Sus scrofa PUS1, Pseudouridine synthase 1

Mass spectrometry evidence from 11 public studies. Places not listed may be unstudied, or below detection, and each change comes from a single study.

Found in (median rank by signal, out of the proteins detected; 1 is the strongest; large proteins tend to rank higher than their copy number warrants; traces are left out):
• heart: no. 1100 of 2400 (1 study)
• pancreatic ductal organoids: no. 2500 of 8300 (1 study)
• anterior pituitary cells: no. 2400 of 6400 (1 study)
• IPEC-J2 cells (Sus scrofa with Salmonella enterica): no. 1400 of 2100 (1 study)
• right ventricle: no. 2300 of 5000 (1 study)
• left ventricle: no. 2400 of 5000 (1 study)
• ileum: no. 2000 of 3300 (1 study)
• distal colon: no. 2000 of 3200 (1 study)
• lung: no. 2900 of 6100 (1 study)
• proximal colon: no. 2200 of 3500 (1 study)
• pancreas: no. 3200 of 6900 (1 study)
• heart left ventricle: no. 2300 of 3500 (1 study)
• right atrium: no. 2900 of 5200 (1 study)
• left atrium: no. 2900 of 5200 (1 study)
• liver: no. 3700 of 5600 (1 study)

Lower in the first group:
• longissimus dorsi muscle of small-body Lijiang pigs | 6 months vs 0 months old, small-body Lijiang pigs | 2-fold (n=3)